# Glycylpeptide N-tetradecanoyltransferase (gtt-1) in Neurospora crassa [Q7S3C8]

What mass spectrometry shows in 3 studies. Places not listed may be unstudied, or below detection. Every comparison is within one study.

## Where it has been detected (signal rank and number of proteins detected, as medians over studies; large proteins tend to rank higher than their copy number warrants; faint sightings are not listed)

- mycelium: no. 260 of 3600 (1 study)
- cultured cells: no. 400 of 3200 (2 studies, 340 to 460)
- conidia: no. 660 of 3600 (1 study)